Metabolites detected in plasma from healthy women by GC-TOF mass spectrometry

Blood plasma from women without cancer, who served as controls in a breast cancer biomarker study, was extracted with methanol–chloroform and chemically derivatized before gas chromatography–time-of-flight mass spectrometry. Compounds were named by matching their fragmentation spectra against a reference library, so some names are tentative.

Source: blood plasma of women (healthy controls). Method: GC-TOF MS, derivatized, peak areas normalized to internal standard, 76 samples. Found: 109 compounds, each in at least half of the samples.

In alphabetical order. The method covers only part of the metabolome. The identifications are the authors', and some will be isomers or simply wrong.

  2,3-Dihydroxybutanoic acid
  2,4-Dihydroxybutanoic acid
  2-Aminoadipic acid
  2-Aminobutyric acid
  2-Aminoisobutyric acid
  2-Hydroxyisobutyric acid
  2-Hydroxypyridine
  2-Methylbutyric acid
  2-Oxoglutaric acid
  3,4-Dehydroproline
  3,4-Dihydroxybutanoic acid
  3-Amino-2-piperidone
  3-Hydroxybutyric acid
  3-Hydroxyisovaleric acid
  3-Hydroxypyridine
  3-Methyl-2-oxobutanoic acid
  3-Methyl-2-oxovaleric acid
  3-Phosphoglyceric acid
  4-Methyl-2-oxovaleric acid
  5-Hydroxytryptophan
  5-Oxoproline
  6-Deoxymannose
  Alanine
  Alloisoleucine
  Aminomalonic acid
  Anthranilic acid
  Arabinofuranose
  Arachidonic acid
  Asparagine
  Aspartic acid
  Benzoic acid
  Beta-alanine
  Cadaverine
  Caproic acid
  Cholesterol
  Citric acid
  Creatine
  Cysteine
  Cystine
  Decanoic acid
  Elaidic acid
  Erythrose
  FA 9:0
  Fructose
  Fumaric acid or Maleic acid
  Galactonic acid
  Galactose
  Glucose
  Glucuronic acid
  Glutamic acid
  Glyceraldehyde
  Glyceric acid
  Glycerol
  Glycerophosphate
  Glycine
  Glyoxylic acid
  Heneicosanoic acid
  Homoserine
  Hypotaurine
  Indole-3-acetic acid
  Inositol
  Isoleucine
  Lactic acid
  Lauric acid
  Leucine
  Linoleic acid
  Lysine
  Malic acid
  Mannitol
  Methionine
  myo-Inositol
  Myristic acid
  Myristoleic acid
  N-Acetylglucosamine
  N-Acetylglycine
  N-Acetylneuraminic acid
  N-Formylglycine
  N6-Methyllysine
  Nicotinic acid
  Octanoic acid
  Oleic acid
  Ornithine
  Oxalic acid
  Palmitic acid
  Palmitoleic acid
  Phenylalanine
  Picolinic acid
  Pipecolic acid
  Proline
  Pseudouridine
  Pyrrole-2-carboxylic acid
  Pyruvic acid
  Ribitol
  Ribofuranose
  S-Methylcysteine
  Sarcosine
  Serine
  Sorbose
  Stearic acid
  Succinic acid
  Threitol
  Threonic acid
  Threonine
  Tryptophan
  Tyrosine
  Urea
  Uric acid
  Xylitol
  Xylose

The list covers the usual small molecules of plasma: amino acids, organic acids of the citric acid cycle, sugars and sugar alcohols, free fatty acids, urea, uric acid and cholesterol. 3-Hydroxypyridine may come from tobacco smoke in some donors. Inositol and myo-inositol appear as separate entries, but they probably represent the same compound.